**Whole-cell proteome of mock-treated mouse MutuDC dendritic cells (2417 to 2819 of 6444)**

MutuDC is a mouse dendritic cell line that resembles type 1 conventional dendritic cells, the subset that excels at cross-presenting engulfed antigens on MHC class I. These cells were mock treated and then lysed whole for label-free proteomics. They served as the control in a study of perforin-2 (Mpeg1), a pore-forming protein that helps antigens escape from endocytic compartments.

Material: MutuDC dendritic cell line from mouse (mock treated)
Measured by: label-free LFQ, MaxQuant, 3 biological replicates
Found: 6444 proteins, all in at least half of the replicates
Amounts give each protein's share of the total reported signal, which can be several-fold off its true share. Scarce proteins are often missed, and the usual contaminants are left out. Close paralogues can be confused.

gene_name	protein_name	abundance (ppm)
Rmdn3	Regulator of microtubule dynamics protein 3	44
Cdk9	Cyclin-dependent kinase 9	44
Dhx8	ATP-dependent RNA helicase DHX8	44
Nipsnap3b	Protein NipSnap homolog 3B	44
Mdc1	Mediator of DNA damage checkpoint protein 1	44
Fads1	Acyl-CoA (8-3)-desaturase	44
Bag5	BAG family molecular chaperone regulator 5	44
Ralgapb	Ral GTPase-activating protein subunit beta	44
Osgep	tRNA N6-adenosine threonylcarbamoyltransferase	44
Alg5	Dolichyl-phosphate beta-glucosyltransferase	44
Arfgef2	Brefeldin A-inhibited guanine nucleotide-exchange protein 2	44
Eif1ad	Probable RNA-binding protein EIF1AD	44
Cstf1	Cleavage stimulation factor subunit 1	44
Emc2	ER membrane protein complex subunit 2	44
Appl1	DCC-interacting protein 13-alpha	44
Ppp2r5a	Serine/threonine-protein phosphatase 2A 56 kDa regulatory subunit alpha isoform	44
Dck	Deoxycytidine kinase	44
Kif20b	Kinesin-like protein KIF20B	44
Cdc40	Pre-mRNA-processing factor 17	43
Nusap1	Nucleolar and spindle-associated protein 1	43
Dctpp1	dCTP pyrophosphatase 1	43
Pdxk	Pyridoxal kinase	43
Dmap1	DNA methyltransferase 1-associated protein 1	43
Zfpl1	Zinc finger protein-like 1	43
Ddx47	Probable ATP-dependent RNA helicase DDX47	43
Eipr1	EARP and GARP complex-interacting protein 1	43
Surf4	Surfeit locus protein 4	43
Anapc1	Anaphase-promoting complex subunit 1	43
Mbd3	Methyl-CpG-binding domain protein 3	43
Cks1b	Cyclin-dependent kinases regulatory subunit 1	43
Fam162a	Protein FAM162A	43
Vps51	Vacuolar protein sorting-associated protein 51 homolog	43
Ccdc102a	Coiled-coil domain-containing protein 102A	43
Ppp1r12c	Protein phosphatase 1 regulatory subunit 12C	43
Phpt1	14 kDa phosphohistidine phosphatase	43
Kifbp	KIF-binding protein	43
Patl1	Protein PAT1 homolog 1	43
Utp6	U3 small nucleolar RNA-associated protein 6 homolog	43
Mecr	Enoyl-[acyl-carrier-protein] reductase, mitochondrial	43
Srrm1	Serine/arginine repetitive matrix protein 1	43
Acsf2	Medium-chain acyl-CoA ligase ACSF2, mitochondrial	43
Ufd1	Ubiquitin recognition factor in ER-associated degradation protein 1	43
Dlg1	Disks large homolog 1	43
Ptpn18	Tyrosine-protein phosphatase non-receptor type 18	43
Vps26b	Vacuolar protein sorting-associated protein 26B	43
Mtx2	Metaxin-2	42
Map2k2	Dual specificity mitogen-activated protein kinase kinase 2	42
Nup58	Nucleoporin p58/p45	42
Dnajb6	DnaJ homolog subfamily B member 6	42
Cog2	Conserved oligomeric Golgi complex subunit 2	42
Tor1a	Torsin-1A	42
Tbc1d8	TBC1 domain family member 8	42
Hpgd	15-hydroxyprostaglandin dehydrogenase [NAD(+)]	42
Aarsd1	Alanyl-tRNA editing protein Aarsd1	42
Hmga1	High mobility group protein HMG-I/HMG-Y	42
Tcf20	Transcription factor 20	42
Gna13	Guanine nucleotide-binding protein subunit alpha-13	42
Usp24	Ubiquitin carboxyl-terminal hydrolase 24	42
Exoc5	Exocyst complex component 5	42
Grk6	G protein-coupled receptor kinase 6	42
Cog4	Conserved oligomeric Golgi complex subunit 4	42
Mrps27	Small ribosomal subunit protein mS27	42
Babam2	BRISC and BRCA1-A complex member 2	42
Vps50	Syndetin	42
Tram1	Translocating chain-associated membrane protein 1	42
Tep1	Telomerase protein component 1	42
Cmtm7	CKLF-like MARVEL transmembrane domain-containing protein 7	42
Tax1bp3	Tax1-binding protein 3	42
Srp9	Signal recognition particle 9 kDa protein	42
Mcl1	Induced myeloid leukemia cell differentiation protein Mcl-1 homolog	42
Nr3c1	Glucocorticoid receptor	42
Dnajc11	DnaJ homolog subfamily C member 11	42
Parp3	Protein mono-ADP-ribosyltransferase PARP3	42
Ppp1r9b	Neurabin-2	42
Lrrc8c	Volume-regulated anion channel subunit LRRC8C	42
Lsm4	U6 snRNA-associated Sm-like protein LSm4	42
Gnpat	Dihydroxyacetone phosphate acyltransferase	41
Rassf2	Ras association domain-containing protein 2	41
Zc3hc1	Zinc finger C3HC-type protein 1	41
Nle1	Notchless protein homolog 1	41
Acot13	Acyl-coenzyme A thioesterase 13	41
Plod1	Procollagen-lysine,2-oxoglutarate 5-dioxygenase 1	41
Dhx36	ATP-dependent DNA/RNA helicase DHX36	41
Nop9	Nucleolar protein 9	41
Aim2	Interferon-inducible protein AIM2	41
Armc10	Armadillo repeat-containing protein 10	41
Csnk1a1	Casein kinase I isoform alpha	41
Fnbp4	Formin-binding protein 4	41
Ethe1	Persulfide dioxygenase ETHE1, mitochondrial	41
Prpf38a	Pre-mRNA-splicing factor 38A	41
Lsg1	Large subunit GTPase 1 homolog	41
Ints14	Integrator complex subunit 14	41
Itgam	Integrin alpha-M	41
Polr2g	DNA-directed RNA polymerase II subunit RPB7	41
Bicd2	Protein bicaudal D homolog 2	41
Gng5	Guanine nucleotide-binding protein G(I)/G(S)/G(O) subunit gamma-5	41
Nol6	Nucleolar protein 6	41
Dimt1	Dimethyladenosine transferase	41
Abcd1	ATP-binding cassette sub-family D member 1	41
Alpl	Alkaline phosphatase, tissue-nonspecific isozyme	41
Hk1	Hexokinase-1	41
Rraga/Rragb	Ras-related GTP-binding protein A	41
Xpot	Exportin-T	41
Rab4b	Ras-related protein Rab-4B	41
Kif2c	Kinesin-like protein KIF2C	41
Lipa	Lysosomal acid lipase/cholesteryl ester hydrolase	41
Tacc3	Transforming acidic coiled-coil-containing protein 3	41
Zranb2	Zinc finger Ran-binding domain-containing protein 2	41
Hint2	Adenosine 5'-monophosphoramidase HINT2	40
Rbm19	Probable RNA-binding protein 19	40
Hbs1l	HBS1-like protein	40
Tbk1	Serine/threonine-protein kinase TBK1	40
Dis3l2	DIS3-like exonuclease 2	40
Spats2	Spermatogenesis-associated serine-rich protein 2	40
Surf6	Surfeit locus protein 6	40
Arpc1a	Actin-related protein 2/3 complex subunit 1A	40
Polr2j	DNA-directed RNA polymerase II subunit RPB11	40
Rp2	Protein XRP2	40
Kynu	Kynureninase	40
Dtx3l	E3 ubiquitin-protein ligase DTX3L	40
Inf2	Inverted formin-2	40
Tlr9	Toll-like receptor 9	40
Usp25	Ubiquitin carboxyl-terminal hydrolase 25	40
Wac	WW domain-containing adapter protein with coiled-coil	40
Nmral1	NmrA-like family domain-containing protein 1	40
Gmpr2	GMP reductase 2	40
Arpc5l	Actin-related protein 2/3 complex subunit 5-like protein	40
Pip4k2b	Phosphatidylinositol 5-phosphate 4-kinase type-2 beta	40
Akap13	A-kinase anchor protein 13	40
Cryl1	Lambda-crystallin homolog	40
Kat7	Histone acetyltransferase KAT7	40
Ppme1	Protein phosphatase methylesterase 1	40
Spg21	Maspardin	40
Trmt5	tRNA (guanine(37)-N(1))-methyltransferase	40
Ep400	E1A-binding protein p400	40
Stxbp3	Syntaxin-binding protein 3	40
Kif22	Kinesin-like protein KIF22	39
Cox7a2	Cytochrome c oxidase subunit 7A2, mitochondrial	39
Rnaseh2a	Ribonuclease H2 subunit A	39
Abi3	ABI gene family member 3	39
Tex10	Testis-expressed protein 10	39
Dbr1	Lariat debranching enzyme	39
Hagh	Hydroxyacylglutathione hydrolase, mitochondrial	39
Bcl2l13	Bcl-2-like protein 13	39
Dohh	Deoxyhypusine hydroxylase	39
Bola1	BolA-like protein 1	39
Cyb5r1	NADH-cytochrome b5 reductase 1	39
Gtf3c1	General transcription factor 3C polypeptide 1	39
Rbm26	RNA-binding protein 26	39
Smap	Small acidic protein	39
Vps16	Vacuolar protein sorting-associated protein 16 homolog	39
Cnot11	CCR4-NOT transcription complex subunit 11	39
Cd82	CD82 antigen	39
Pik3cg	Phosphatidylinositol 4,5-bisphosphate 3-kinase catalytic subunit gamma isoform	39
Casp1	Caspase-1	39
Paxbp1	PAX3- and PAX7-binding protein 1	39
Pwp1	Periodic tryptophan protein 1 homolog	39
Tor3a	Torsin-3A	39
Plk1	Serine/threonine-protein kinase PLK1	39
Grhpr	Glyoxylate reductase/hydroxypyruvate reductase	39
Smad2	Mothers against decapentaplegic homolog 2	39
Spcs1	Signal peptidase complex subunit 1	39
Cog5	Conserved oligomeric Golgi complex subunit 5	39
Scrib	Protein scribble homolog	39
Sp1	Transcription factor Sp1	39
Ncln	BOS complex subunit NCLN	39
Ngdn	Neuroguidin	39
Nol11	Nucleolar protein 11	39
Tox4	TOX high mobility group box family member 4	39
Mepce	7SK snRNA methylphosphate capping enzyme	39
Exoc1	Exocyst complex component 1	39
Fbxo3	F-box only protein 3	39
Taf1	Transcription initiation factor TFIID subunit 1	39
Exosc8	Exosome complex component RRP43	39
Snx12	Sorting nexin-12	39
Relch	RAB11-binding protein RELCH	39
Cc2d1a	Coiled-coil and C2 domain-containing protein 1A	38
Col4a2	Collagen alpha-2(IV) chain	38
Dcaf5	DDB1- and CUL4-associated factor 5	38
Polr2i	DNA-directed RNA polymerase II subunit RPB9	38
Ncbp2	Nuclear cap-binding protein subunit 2	38
Med23	Mediator of RNA polymerase II transcription subunit 23	38
Fam50a	Protein FAM50A	38
Mta3	Metastasis-associated protein MTA3	38
Ttc39b	Tetratricopeptide repeat protein 39B	38
Nfu1	NFU1 iron-sulfur cluster scaffold homolog, mitochondrial	38
Apaf1	Apoptotic protease-activating factor 1	38
Emg1	Ribosomal RNA small subunit methyltransferase NEP1	38
Ttc27	Tetratricopeptide repeat protein 27	38
Otulinl	Inactive ubiquitin thioesterase OTULINL	38
Pus7	Pseudouridylate synthase 7 homolog	38
Hivep2	Transcription factor HIVEP2	38
Utp3	Something about silencing protein 10	38
Exoc3	Exocyst complex component 3	38
Rel	Proto-oncogene c-Rel	38
Fam83h	Protein FAM83H	38
Sun1	SUN domain-containing protein 1	38
Emc7	Endoplasmic reticulum membrane protein complex subunit 7	38
Tanc1	Protein TANC1	38
Kras	GTPase KRas	38
Thoc5	THO complex subunit 5 homolog	38
Ubr2	E3 ubiquitin-protein ligase UBR2	38
Edc3	Enhancer of mRNA-decapping protein 3	38
Lactb	Serine beta-lactamase-like protein LACTB, mitochondrial	38
Irf2bp1	Interferon regulatory factor 2-binding protein 1	38
Mapk1ip1l	MAPK-interacting and spindle-stabilizing protein-like	37
Ipo4	Importin-4	37
Cwc22	Pre-mRNA-splicing factor CWC22 homolog	37
Chmp1a	Charged multivesicular body protein 1a	37
Zcchc8	Zinc finger CCHC domain-containing protein 8	37
Cul5	Cullin-5	37
Aftph	Aftiphilin	37
Brk1	Protein BRICK1	37
Ppie	Peptidyl-prolyl cis-trans isomerase E	37
Junb	Transcription factor JunB	37
Lpcat3	Lysophospholipid acyltransferase 5	37
Sipa1l1	Signal-induced proliferation-associated 1-like protein 1	37
Wdr44	WD repeat-containing protein 44	37
Tor1b	Torsin-1B	37
Phka2	Phosphorylase b kinase regulatory subunit alpha, liver isoform	37
Ddx49	Probable ATP-dependent RNA helicase DDX49	37
Blvrb	Flavin reductase (NADPH)	37
Ncor1	Nuclear receptor corepressor 1	37
Scaf4	SR-related and CTD-associated factor 4	37
Acsl3	Fatty acid CoA ligase Acsl3	37
Atp2a3	Sarcoplasmic/endoplasmic reticulum calcium ATPase 3	37
Pelo	Protein pelota homolog	37
Taf6	Transcription initiation factor TFIID subunit 6	37
Ctdspl2	CTD small phosphatase-like protein 2	37
Trappc3	Trafficking protein particle complex subunit 3	37
Ufsp2	Ufm1-specific protease 2	37
Xrcc1	DNA repair protein XRCC1	37
Cd68	Macrosialin	37
Ncapd3	Condensin-2 complex subunit D3	37
Vps39	Vam6/Vps39-like protein	36
Ptpn12	Tyrosine-protein phosphatase non-receptor type 12	36
Pym1	Partner of Y14 and mago	36
Ppig	Peptidyl-prolyl cis-trans isomerase G	36
Myadm	Myeloid-associated differentiation marker	36
Gkap1	G kinase-anchoring protein 1	36
Xpo4	Exportin-4	36
Prpsap1	Phosphoribosyl pyrophosphate synthase-associated protein 1	36
Cwc27	Spliceosome-associated protein CWC27 homolog	36
Bag1	BAG family molecular chaperone regulator 1	36
Wiz	Protein Wiz	36
Nol7	U3 small nucleolar RNA-associated protein NOL7	36
Lrpap1	Alpha-2-macroglobulin receptor-associated protein	36
Pclaf	PCNA-associated factor	36
Arfgap1	ADP-ribosylation factor GTPase-activating protein 1	36
Psmg4	Proteasome assembly chaperone 4	36
Bmp2k	BMP-2-inducible protein kinase	36
Atg7	Ubiquitin-like modifier-activating enzyme ATG7	36
Smpd4	Sphingomyelin phosphodiesterase 4	36
Parp9	Protein mono-ADP-ribosyltransferase PARP9	36
Impa2	Inositol monophosphatase 2	36
Pcyox1	Prenylcysteine oxidase 1	36
Lancl2	LanC-like protein 2	36
Acss1	Acetyl-coenzyme A synthetase 2-like, mitochondrial	36
Nit2	Omega-amidase NIT2	36
Dpep2	Dipeptidase 2	36
Rnaseh2b	Ribonuclease H2 subunit B	36
Sumf1	Formylglycine-generating enzyme	36
Jmjd6	Bifunctional arginine demethylase and lysyl-hydroxylase JMJD6	36
Mon2	Protein MON2 homolog	36
Apmap	Adipocyte plasma membrane-associated protein	36
Grsf1	G-rich sequence factor 1	36
Clpp	ATP-dependent Clp protease proteolytic subunit, mitochondrial	36
Usf2	Upstream stimulatory factor 2	36
Synj2bp	Synaptojanin-2-binding protein	36
Ehd4	EH domain-containing protein 4	36
Utp14a	U3 small nucleolar RNA-associated protein 14 homolog A	36
Denr	Density-regulated protein	36
Fto	Alpha-ketoglutarate-dependent dioxygenase FTO	36
Pnkp	Bifunctional polynucleotide phosphatase/kinase	35
Unc119	Protein unc-119 homolog A	35
Mrps9	Small ribosomal subunit protein uS9m	35
Cdca2	Cell division cycle-associated protein 2	35
Nt5c	5'(3')-deoxyribonucleotidase, cytosolic type	35
Wwp2	NEDD4-like E3 ubiquitin-protein ligase WWP2	35
Trim25	E3 ubiquitin/ISG15 ligase TRIM25	35
Nup37	Nucleoporin Nup37	35
Slc12a9	Solute carrier family 12 member 9	35
Hic1	Hypermethylated in cancer 1 protein	35
Smg1	Serine/threonine-protein kinase SMG1	35
Cog1	Conserved oligomeric Golgi complex subunit 1	35
Aatf	Protein AATF	35
Commd3	COMM domain-containing protein 3	35
Wdr33	pre-mRNA 3' end processing protein WDR33	35
Gsdmd	Gasdermin-D	35
Cenpe	Centromere-associated protein E	35
Stx4	Syntaxin-4	35
Coq9	Ubiquinone biosynthesis protein COQ9, mitochondrial	35
Actr10	Actin-related protein 10	35
Prkd3	Serine/threonine-protein kinase D3	35
Tubgcp3	Gamma-tubulin complex component 3	35
Prmt3	Protein arginine N-methyltransferase 3	35
Atp6v1f	V-type proton ATPase subunit F	35
Filip1l	Filamin A-interacting protein 1-like	35
Eif2b4	Translation initiation factor eIF2B subunit delta	35
Gga1	ADP-ribosylation factor-binding protein GGA1	35
Tollip	Toll-interacting protein	35
Stk38	Serine/threonine-protein kinase 38	35
Ppil2	RING-type E3 ubiquitin-protein ligase PPIL2	35
Swi5	DNA repair protein SWI5 homolog	35
Pi4kb	Phosphatidylinositol 4-kinase beta	35
Npepl1	Probable aminopeptidase NPEPL1	35
Itpr3	Inositol 1,4,5-trisphosphate-gated calcium channel ITPR3	35
Ints8	Integrator complex subunit 8	35
Smap1	Stromal membrane-associated protein 1	35
Sec11a	Signal peptidase complex catalytic subunit SEC11A	35
Ndufb7	NADH dehydrogenase [ubiquinone] 1 beta subcomplex subunit 7	35
Gtse1	G2 and S phase-expressed protein 1	35
Get4	Golgi to ER traffic protein 4 homolog	35
Dcaf13	DDB1- and CUL4-associated factor 13	35
Flna	Filamin-A	34
Ssr3	Translocon-associated protein subunit gamma	34
Lrch1	Leucine-rich repeat and calponin homology domain-containing protein 1	34
Gid8	Glucose-induced degradation protein 8 homolog	34
Sntb2	Beta-2-syntrophin	34
Hras	GTPase HRas	34
Ccnb1	G2/mitotic-specific cyclin-B1	34
Exosc4	Exosome complex component RRP41	34
Cd84	SLAM family member 5	34
Rrp7a	Ribosomal RNA-processing protein 7 homolog A	34
Anapc5	Anaphase-promoting complex subunit 5	34
Pbk	Lymphokine-activated killer T-cell-originated protein kinase	34
Mark3	MAP/microtubule affinity-regulating kinase 3	34
Gng10	Guanine nucleotide-binding protein G(I)/G(S)/G(O) subunit gamma-10	34
Elp4	Elongator complex protein 4	34
Carm1	Histone-arginine methyltransferase CARM1	34
Tp53bp1	TP53-binding protein 1	34
Acsl1	Long-chain-fatty-acid--CoA ligase 1	34
Ptpn2	Tyrosine-protein phosphatase non-receptor type 2	34
Pcm1	Pericentriolar material 1 protein	34
Rock1	Rho-associated protein kinase 1	34
Nagk	N-acetyl-D-glucosamine kinase	34
Mak16	Protein MAK16 homolog	34
Ythdc1	YTH domain-containing protein 1	34
Rufy3	Protein RUFY3	34
Chmp5	Charged multivesicular body protein 5	34
Inpp5b	Type II inositol 1,4,5-trisphosphate 5-phosphatase	34
Nelfa	Negative elongation factor A	34
Abcb7	Iron-sulfur clusters transporter ABCB7, mitochondrial	34
Nfs1	Cysteine desulfurase	34
Hgh1	Protein HGH1 homolog	34
Gsk3a	Glycogen synthase kinase-3 alpha	34
Vps52	Vacuolar protein sorting-associated protein 52 homolog	34
Grwd1	Glutamate-rich WD repeat-containing protein 1	34
Ndufb9	NADH dehydrogenase [ubiquinone] 1 beta subcomplex subunit 9	34
Sqle	Squalene monooxygenase	34
Carhsp1	Calcium-regulated heat stable protein 1	34
Lemd3	Inner nuclear membrane protein Man1	34
Ube2o	(E3-independent) E2 ubiquitin-conjugating enzyme UBE2O	34
Cggbp1	CGG triplet repeat-binding protein 1	33
Mbd2	Methyl-CpG-binding domain protein 2	33
Keap1	Kelch-like ECH-associated protein 1	33
Ptgr3	Prostaglandin reductase-3	33
Ehmt1	Histone-lysine N-methyltransferase EHMT1	33
Camk2g	Calcium/calmodulin-dependent protein kinase type II subunit gamma	33
Isy1	Pre-mRNA-splicing factor ISY1 homolog	33
Hip1r	Huntingtin-interacting protein 1-related protein	33
Q3UE31	Uncharacterized protein KIAA0930 homolog	33
Scaf8	SR-related and CTD-associated factor 8	33
Cdk7	Cyclin-dependent kinase 7	33
Commd9	COMM domain-containing protein 9	33
Gaa	Lysosomal alpha-glucosidase	33
Ubqln4	Ubiquilin-4	33
Pik3r1	Phosphatidylinositol 3-kinase regulatory subunit alpha	33
Hspa4l	Heat shock 70 kDa protein 4L	33
Lacc1	Purine nucleoside phosphorylase LACC1	33
Chp1	Calcineurin B homologous protein 1	33
Fmnl2	Formin-like protein 2	33
Mef2d	Myocyte-specific enhancer factor 2D	33
Prmt7	Protein arginine N-methyltransferase 7	33
Ccz1	Vacuolar fusion protein CCZ1 homolog	33
Nptn	Neuroplastin	33
Htatsf1	17S U2 SnRNP complex component HTATSF1	33
Fes	Tyrosine-protein kinase Fes/Fps	33
Ikbkg	NF-kappa-B essential modulator	33
Apoo	MICOS complex subunit Mic26	33
Med1	Mediator of RNA polymerase II transcription subunit 1	33
Drap1	Dr1-associated corepressor	33
Selenot	Thioredoxin reductase-like selenoprotein T	33
Wdr11	WD repeat-containing protein 11	33
Terf2ip	Telomeric repeat-binding factor 2-interacting protein 1	33
Txndc15	Thioredoxin domain-containing protein 15	33
Cog3	Conserved oligomeric Golgi complex subunit 3	33
Vps53	Vacuolar protein sorting-associated protein 53 homolog	33
Dcaf7	DDB1- and CUL4-associated factor 7	33
Csnk1e	Casein kinase I isoform epsilon	33
Lsm12	Protein LSM12	33
Os9	Protein OS-9	33
Tubgcp2	Gamma-tubulin complex component 2	33
Celf1	CUGBP Elav-like family member 1	33
Krr1	KRR1 small subunit processome component homolog	33
Gtf3c4	General transcription factor 3C polypeptide 4	33
Kmo	Kynurenine 3-monooxygenase	33
Mrps30	Large ribosomal subunit protein mL65	33
Nosip	Nitric oxide synthase-interacting protein	33
Heatr5a	HEAT repeat-containing protein 5A	33
Eya3	Protein phosphatase EYA3	33
Hccs	Holocytochrome c-type synthase	33
Alad	Delta-aminolevulinic acid dehydratase	32